Title: Rattus norvegicus Large ribosomal subunit protein eL38 (Rpl38)

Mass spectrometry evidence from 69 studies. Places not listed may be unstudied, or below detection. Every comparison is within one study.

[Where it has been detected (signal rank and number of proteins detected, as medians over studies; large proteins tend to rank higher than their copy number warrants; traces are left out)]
• heart primordium [rank 180 of 7200 (1 study)]
• primitive heart tube [rank 220 of 7100 (1 study)]
• submandibular gland [rank 190 of 4700 (1 study)]
• cultured neuronal cells [rank 300 of 6300 (1 study)]
• astrocytes [rank 230 of 3700 (1 study)]
• spleen [rank 210 of 2600 (1 study)]
• testis [rank 280 of 3000 (4 studies, 190 to 430)]
• atrial cardiomyocytes [rank 350 of 4400 (1 study)]
• INS-1E cells [rank 440 of 6300 (2 studies, 370 to 520)]
• skeletal muscle [rank 300 of 2600 (2 studies, 270 to 340)]
• INS-1 832/13 cells [rank 350 of 3200 (1 study)]
• lung [rank 460 of 5100 (3 studies, 350 to 490)]
• prostate [rank 450 of 3900 (1 study)]
• PC12 cells [rank 450 of 3600 (3 studies, 330 to 600)]
• bone marrow mesenchymal stromal cells [rank 700 of 7300 (1 study)]
• RCS cells [rank 480 of 3400 (1 study)]
• kidney [rank 460 of 2900 (5 studies, 290 to 1600)]
• ovary [rank 500 of 2400 (1 study)]
• INS-1 cells [rank 740 of 5000 (1 study)]
• cardiomyocytes [rank 660 of 3500 (4 studies, 260 to 3200)]
• lateral septum [rank 700 of 3800 (1 study)]
• brain [rank 680 of 3000 (6 studies, 440 to 1800)]
• liver [rank 710 of 3300 (9 studies, middle half 220 to 830)]
• primary hepatocytes [rank 600 of 2200 (1 study)]
• heart [rank 990 of 4200 (7 studies, 350 to 2200)]
• muscle [rank 590 of 1400 (1 study)]
• blood [rank 580 of 1400 (1 study)]
• cerebellum molecular layer [rank 1100 of 5100 (1 study)]
• cerebellar white matter [rank 1200 of 4900 (1 study)]
• cardiomyocyte-neuron co-culture [rank 910 of 2500 (1 study)]
• hippocampus [rank 1300 of 4800 (3 studies, 580 to 2200)]
• biotube graft [rank 810 of 1600 (1 study)]
• medial amygdala [rank 1400 of 4500 (1 study)]
• thymus [rank 1300 of 3800 (1 study)]
• spinal cord [rank 1500 of 4900 (3 studies, 690 to 1800)]
• heart left ventricle [rank 1400 of 3600 (2 studies, 700 to 2000)]
• cardiac fibroblasts [rank 1300 of 2800 (1 study)]
• cortical neurons [rank 1800 of 4700 (1 study)]
• right atrium [rank 2100 of 5700 (1 study)]
• left atrium [rank 2400 of 5600 (1 study)]
• frontal cortex [rank 2400 of 5800 (2 studies, 1700 to 3100)]
• NR8383 cells [rank 2000 of 3600 (2 studies, 670 to 3400)]
• left ventricle [rank 2600 of 5400 (1 study)]
• oligodendrocyte precursor cells [rank 2300 of 3400 (1 study)]
• right ventricle [rank 2900 of 5300 (1 study)]
• trigeminal ganglion [rank 2800 of 4800 (1 study)]

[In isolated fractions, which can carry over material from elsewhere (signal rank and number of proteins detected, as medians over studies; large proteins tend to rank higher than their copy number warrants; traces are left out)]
• INS-1E cells, nucleus [rank 190 of 9300 (1 study)]
• INS-1E cells, membranes [rank 270 of 9300 (1 study)]
• spermatids, manchette [rank 240 of 1700 (1 study)]
• INS-1E cells, cytoplasm [rank 640 of 6800 (1 study)]
• brain, synaptic vesicles [rank 570 of 3200 (1 study)]
• right ventricle, mitochondria [rank 600 of 2500 (1 study)]
• liver, microsomes [rank 1100 of 5400 (1 study)]

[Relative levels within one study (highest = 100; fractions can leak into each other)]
• liver 100, skeletal muscle 51, spleen 48, kidney 48, down to brain 24
• liver 100, testis 59, kidney 56, brain 35
• tumor cell spheroids 100, angiotumoroids 62, microvascular fragment spheroids 46
• fractions of INS-1E cells: nucleus 100, membranes 42, whole 30, cytoplasm 22

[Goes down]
• angiotumoroid (tumor cells plus microvascular fragments) vs tumor cell spheroid — angiotumoroids of primary rat breast tumor cells co-cultured with adipose-derived microvascular fragments in low-attachment culture vs spheroids of primary rat breast tumor cells grown in low-attachment culture — 1.6x (n=4)

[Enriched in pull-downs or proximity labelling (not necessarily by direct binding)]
• AKAP2 immunoprecipitation vs control IgG — anti-AKAP2 immunoprecipitations from primary rat cardiac fibroblasts — 28x (n=3)

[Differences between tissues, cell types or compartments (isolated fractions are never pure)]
• brain vs liver — Rattus norvegicus — 2.7x lower (n=3)
• cardiac fibroblasts vs cardiomyocytes — Rattus norvegicus — 1.8x lower (n=3)
• defect callus with scaffold vs contralateral bone, diabetic rats, 21 days — femoral bone tissue of rats — 2x higher (n=4)
• cytoplasm vs total lysate — Rattus norvegicus INS-1E cells — 1.7x lower (n=3)
• nucleus vs total lysate — Rattus norvegicus INS-1E cells — 3.2x higher (n=3)
• kidney vs liver — Rattus norvegicus — 1.8x lower (n=3)
• liver vs brain — Rattus norvegicus — 4x higher (n=8, technical repeats)
• lung vs kidney — Rattus norvegicus — 1.6x lower (n=4)
• skeletal muscle vs liver, both fresh frozen — Rattus norvegicus — 3.9x lower (n=4)
• right atrium vs right ventricle — heart tissue of rats — 2x higher (n=3)
• testis vs liver, both fresh frozen — Rattus norvegicus — 2.1x lower (n=4)
• testis vs liver — Rattus norvegicus — 1.6x lower (n=3)